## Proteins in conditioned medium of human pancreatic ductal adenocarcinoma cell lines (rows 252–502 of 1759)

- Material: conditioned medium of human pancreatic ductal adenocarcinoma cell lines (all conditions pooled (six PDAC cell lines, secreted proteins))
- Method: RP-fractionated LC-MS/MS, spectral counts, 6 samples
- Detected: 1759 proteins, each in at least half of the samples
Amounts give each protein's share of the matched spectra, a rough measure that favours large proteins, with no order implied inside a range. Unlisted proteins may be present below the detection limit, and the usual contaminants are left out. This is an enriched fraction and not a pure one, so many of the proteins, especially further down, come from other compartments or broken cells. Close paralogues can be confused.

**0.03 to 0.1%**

| gene name | name |
| --- | --- |
| AARS1 | Alanine--tRNA ligase, cytoplasmic |
| ACADVL | Very long-chain specific acyl-CoA dehydrogenase, mitochondrial |
| ACTBL2 | Beta-actin-like protein 2 |
| AFDN | Afadin |
| ALDH1A1 | Aldehyde dehydrogenase 1A1 |
| ALDH7A1 | Alpha-aminoadipic semialdehyde dehydrogenase |
| ANP32A | Acidic leucine-rich nuclear phosphoprotein 32 family member A |
| APOE | Apolipoprotein E |
| ARF3 | ADP-ribosylation factor 3 |
| ARF4 | ADP-ribosylation factor 4 |
| ARHGAP20 | Rho GTPase-activating protein 20 |
| ARPC1B | Actin-related protein 2/3 complex subunit 1B |
| ASAH1 | Acid ceramidase |
| ASL | Argininosuccinate lyase |
| ASPH | Aspartyl/asparaginyl beta-hydroxylase |
| ATIC | Bifunctional purine biosynthesis protein ATIC |
| ATL3 | Atlastin-3 |
| ATOX1 | Copper transport protein ATOX1 |
| ATP1B1 | Sodium/potassium-transporting ATPase subunit beta-1 |
| ATP2B4 | Plasma membrane calcium-transporting ATPase 4 |
| ATP5F1A | ATP synthase F(1) complex subunit alpha, mitochondrial |
| ATP6AP2 | Renin receptor |
| B4GALT1 | Beta-1,4-galactosyltransferase 1 |
| BCAM | Basal cell adhesion molecule |
| CALU | Calumenin |
| CANT1 | Soluble calcium-activated nucleotidase 1 |
| CAPG | Macrophage-capping protein |
| CAPNS1 | Calpain small subunit 1 |
| CAPZB | F-actin-capping protein subunit beta |
| CAST | Calpastatin |
| CBR1 | Carbonyl reductase [NADPH] 1 |
| CBX3 | Chromobox protein homolog 3 |
| CCN1 | CCN family member 1 |
| CCN2 | CCN family member 2 |
| CCT3 | T-complex protein 1 subunit gamma |
| CCT5 | T-complex protein 1 subunit epsilon |
| CD46 | Membrane cofactor protein |
| CEACAM6 | Cell adhesion molecule CEACAM6 |
| CNDP2 | Cytosolic non-specific dipeptidase |
| COL17A1 | Collagen alpha-1(XVII) chain |
| COL18A1 | Collagen alpha-1(XVIII) chain |
| COPG1 | Coatomer subunit gamma-1 |
| CORO1C | Coronin-1C |
| CPVL | Probable serine carboxypeptidase CPVL |
| CST1 | Cystatin-SN |
| CSTB | Cystatin-B |
| CTNNA1 | Catenin alpha-1 |
| CTSA | Lysosomal protective protein |
| CTSH | Pro-cathepsin H |
| CTSL | Procathepsin L |
| CYCS | Cytochrome c |
| DARS1 | Aspartate--tRNA ligase, cytoplasmic |
| DBI | Acyl-CoA-binding protein |
| DDR1 | Epithelial discoidin domain-containing receptor 1 |
| DHCR7 | 7-dehydrocholesterol reductase |
| DHX15 | ATP-dependent RNA helicase DHX15 |
| DHX9 | ATP-dependent RNA helicase A |
| DLD | Dihydrolipoyl dehydrogenase, mitochondrial |
| DPP4 | Dipeptidyl peptidase 4 |
| DPYSL2 | Isoform of Q16555, Dihydropyrimidinase-related protein 2 |
| DSC2 | Desmocollin-2 |
| DYNC1H1 | Cytoplasmic dynein 1 heavy chain 1 |
| ECH1 | Delta(3,5)-Delta(2,4)-dienoyl-CoA isomerase, mitochondrial |
| EEF1D | Elongation factor 1-delta |
| EHD1 | EH domain-containing protein 1 |
| EIF3H | Eukaryotic translation initiation factor 3 subunit H |
| EIF4A1 | Eukaryotic initiation factor 4A-I |
| EIF5A | Eukaryotic translation initiation factor 5A-1 |
| EIF6 | Eukaryotic translation initiation factor 6 |
| EPHB2 | Ephrin type-B receptor 2 |
| ERAP2 | Endoplasmic reticulum aminopeptidase 2 |
| ESYT1 | Extended synaptotagmin-1 |
| EXT2 | Exostosin-2 |
| FABP5 | Fatty acid-binding protein 5 |
| FAT1 | Protocadherin Fat 1 |
| FBLN1 | Fibulin-1 |
| FKBP1A | Peptidyl-prolyl cis-trans isomerase FKBP1A |
| FKBP3 | Peptidyl-prolyl cis-trans isomerase FKBP3 |
| FKBP4 | Peptidyl-prolyl cis-trans isomerase FKBP4 |
| FN1 | Fibronectin |
| FUBP1 | Far upstream element-binding protein 1 |
| FUCA1 | Tissue alpha-L-fucosidase |
| FUS | RNA-binding protein FUS |
| G6PD | Glucose-6-phosphate 1-dehydrogenase |
| GAA | Lysosomal alpha-glucosidase |
| GALNT7 | N-acetylgalactosaminyltransferase 7 |
| GARS1 | Glycine--tRNA ligase |
| GART | Trifunctional purine biosynthetic protein adenosine-3 |
| GDF15 | Growth/differentiation factor 15 |
| GDI1 | Rab GDP dissociation inhibitor alpha |
| GLA | Alpha-galactosidase A |
| GLO1 | Lactoylglutathione lyase |
| GOT1 | Aspartate aminotransferase, cytoplasmic |
| GPA33 | Cell surface A33 antigen |
| GPRC5A | Retinoic acid-induced protein 3 |
| GRN | Progranulin |
| HADHA | Trifunctional enzyme subunit alpha, mitochondrial |
| HDGF | Hepatoma-derived growth factor |
| HEXB | Beta-hexosaminidase subunit beta |
| HINT1 | Adenosine 5'-monophosphoramidase HINT1 |
| HLA-B | HLA class I histocompatibility antigen, B alpha chain |
| HLA-H | Putative HLA class I histocompatibility antigen, alpha chain H |
| HM13 | Signal peptide peptidase |
| HMGA1 | High mobility group protein HMG-I/HMG-Y |
| HMGB2 | High mobility group protein B2 |
| HNRNPA2B1 | Heterogeneous nuclear ribonucleoproteins A2/B1 |
| HNRNPAB | Heterogeneous nuclear ribonucleoprotein A/B |
| HNRNPC | Heterogeneous nuclear ribonucleoproteins C1/C2 |
| HNRNPF | Heterogeneous nuclear ribonucleoprotein F |
| HNRNPL | Heterogeneous nuclear ribonucleoprotein L |
| HPRT1 | Hypoxanthine-guanine phosphoribosyltransferase |
| HSD17B12 | Very-long-chain 3-oxoacyl-CoA reductase |
| HSD17B4 | Peroxisomal multifunctional enzyme type 2 |
| HSPB1 | Heat shock protein beta-1 |
| HSPH1 | Heat shock protein 105 kDa |
| HYOU1 | Hypoxia up-regulated protein 1 |
| IARS1 | Isoleucine--tRNA ligase, cytoplasmic |
| IARS2 | Isoleucine--tRNA ligase, mitochondrial |
| ICAM1 | Intercellular adhesion molecule 1 |
| ICAM2 | Intercellular adhesion molecule 2 |
| IDH1 | Isocitrate dehydrogenase [NADP] cytoplasmic |
| IGFBP7 | Insulin-like growth factor-binding protein 7 |
| ILF3 | Interleukin enhancer-binding factor 3 |
| IPO7 | Importin-7 |
| IPO9 | Importin-9 |
| ISG15 | Ubiquitin-like protein ISG15 |
| ITGA1 | Integrin alpha-1 |
| ITGB5 | Integrin beta-5 |
| ITGB6 | Integrin beta-6 |
| JUP | Junction plakoglobin |
| KLK10 | Kallikrein-10 |
| LDLR | Low-density lipoprotein receptor |
| LGALS3 | Galectin-3 |
| LMNB1 | Lamin-B1 |
| LNPEP | Leucyl-cystinyl aminopeptidase |
| LRPPRC | Leucine-rich PPR motif-containing protein, mitochondrial |
| LTA4H | Leukotriene A-4 hydrolase |
| MANBA | Beta-mannosidase |
| MTCH2 | Mitochondrial carrier homolog 2 |
| MTPN | Myotrophin |
| MUC1 | Mucin-1 |
| MUC4 | Mucin-4 |
| MX1 | Interferon-induced GTP-binding protein Mx1 |
| MYH10 | Myosin-10 |
| NACA | Nascent polypeptide-associated complex subunit alpha, muscle-specific form |
| NAMPT | Nicotinamide phosphoribosyltransferase |
| NASP | Nuclear autoantigenic sperm protein |
| NCSTN | Nicastrin |
| NECTIN2 | Nectin-2 |
| NID1 | Nidogen-1 |
| NRP1 | Neuropilin-1 |
| P4HB | Protein disulfide-isomerase |
| PA2G4 | Proliferation-associated protein 2G4 |
| PAICS | Bifunctional phosphoribosylaminoimidazole carboxylase/phosphoribosylaminoimidazole succinocarboxamide synthetase |
| PAM | Peptidyl-glycine alpha-amidating monooxygenase |
| PARK7 | Parkinson disease protein 7 |
| PARP1 | Poly [ADP-ribose] polymerase 1 |
| PCSK1N | ProSAAS |
| PCSK9 | Proprotein convertase subtilisin/kexin type 9 |
| PDLIM1 | PDZ and LIM domain protein 1 |
| PFKP | ATP-dependent 6-phosphofructokinase, platelet type |
| PGLS | 6-phosphogluconolactonase |
| PGM1 | Phosphoglucomutase-1 |
| PLAUR | Urokinase plasminogen activator surface receptor |
| PLOD3 | Multifunctional procollagen lysine hydroxylase and glycosyltransferase LH3 |
| PLS1 | Plastin-1 |
| PODXL | Podocalyxin |
| PPA1 | Inorganic pyrophosphatase |
| PPIB | Peptidyl-prolyl cis-trans isomerase B |
| PPP2R1A | Serine/threonine-protein phosphatase 2A 65 kDa regulatory subunit A alpha isoform |
| PRDX2 | Peroxiredoxin-2 |
| PRDX5 | Peroxiredoxin-5, mitochondrial |
| PRDX6 | Peroxiredoxin-6 |
| PRKCSH | Glucosidase 2 subunit beta |
| PRKDC | DNA-dependent protein kinase catalytic subunit |
| PRMT1 | Protein arginine N-methyltransferase 1 |
| PRSS22 | Brain-specific serine protease 4 |
| PRSS23 | Serine protease 23 |
| PSAT1 | Phosphoserine aminotransferase |
| PSMA1 | Proteasome subunit alpha type-1 |
| PSMA2 | Proteasome subunit alpha type-2 |
| PSMA4 | Proteasome subunit alpha type-4 |
| PSMA5 | Proteasome subunit alpha type-5 |
| PSMB4 | Proteasome subunit beta type-4 |
| PSMB6 | Proteasome subunit beta type-6 |
| PSMD2 | 26S proteasome non-ATPase regulatory subunit 2 |
| PSME1 | Proteasome activator complex subunit 1 |
| PSME2 | Proteasome activator complex subunit 2 |
| PTBP1 | Polypyrimidine tract-binding protein 1 |
| PTGES3 | Prostaglandin E synthase 3 |
| PTX3 | Pentraxin-related protein PTX3 |
| PVR | Isoform of P15151, Poliovirus receptor |
| PYGL | Glycogen phosphorylase, liver form |
| QPCT | Glutaminyl-peptide cyclotransferase |
| QSOX2 | Sulfhydryl oxidase 2 |
| RAB14 | Ras-related protein Rab-14 |
| RAB1A | Ras-related protein Rab-1A |
| RAB7A | Ras-related protein Rab-7a |
| RARS1 | Arginine--tRNA ligase, cytoplasmic |
| RBMX | RNA-binding motif protein, X chromosome |
| RNASET2 | Ribonuclease T2 |
| RPL11 | Large ribosomal subunit protein uL5 |
| RPL15 | Large ribosomal subunit protein eL15 |
| RPL3 | Large ribosomal subunit protein uL3 |
| RPL6 | Large ribosomal subunit protein eL6 |
| RPLP0 | Large ribosomal subunit protein uL10 |
| RPLP1 | Large ribosomal subunit protein P1 |
| RPLP2 | Large ribosomal subunit protein P2 |
| RPS12 | Small ribosomal subunit protein eS12 |
| RPS3 | Small ribosomal subunit protein uS3 |
| RRBP1 | Ribosome-binding protein 1 |
| RTN4 | Reticulon-4 |
| SDF4 | 45 kDa calcium-binding protein |
| SEC24C | Protein transport protein Sec24C |
| SEMA3A | Semaphorin-3A |
| SEMA4B | Semaphorin-4B |
| SEMA7A | Semaphorin-7A |
| SERPINA5 | Plasma serine protease inhibitor |
| SERPINB5 | Serpin B5 |
| SERPINB9 | Serpin B9 |
| SF3B1 | Splicing factor 3B subunit 1 |
| SFN | 14-3-3 protein sigma |
| SFPQ | Splicing factor, proline- and glutamine-rich |
| SH3KBP1 | SH3 domain-containing kinase-binding protein 1 |
| SLC25A3 | Solute carrier family 25 member 3 |
| SOD1 | Superoxide dismutase [Cu-Zn] |
| SSB | Lupus La protein |
| STMN1 | Stathmin |
| SUB1 | Activated RNA polymerase II transcriptional coactivator p15 |
| SYNCRIP | Heterogeneous nuclear ribonucleoprotein Q |
| TARS1 | Threonine--tRNA ligase 1, cytoplasmic |
| TBCA | Tubulin-specific chaperone A |
| TCN1 | Transcobalamin-1 |
| TMEM14C | Transmembrane protein 14C |
| TMPO | Lamina-associated polypeptide 2, isoforms beta/gamma |
| TMSB10 | Thymosin beta-10 |
| TMX1 | Thioredoxin-related transmembrane protein 1 |
| TPD52L2 | Tumor protein D54 |
| TPM3 | Tropomyosin alpha-3 chain |
| TPP1 | Tripeptidyl-peptidase 1 |
| TPT1 | Translationally-controlled tumor protein |
| TXNDC17 | Thioredoxin domain-containing protein 17 |
| UGGT1 | UDP-glucose:glycoprotein glucosyltransferase 1 |
| VAPA | Vesicle-associated membrane protein-associated protein A |
| VARS1 | Valine--tRNA ligase |
| VAT1 | Synaptic vesicle membrane protein VAT-1 homolog |
| VDAC1 | Non-selective voltage-gated ion channel VDAC1 |
| VWA1 | von Willebrand factor A domain-containing protein 1 |
| WARS1 | Tryptophan--tRNA ligase, cytoplasmic |
| XRCC6 | X-ray repair cross-complementing protein 6 |
| YWHAH | 14-3-3 protein eta |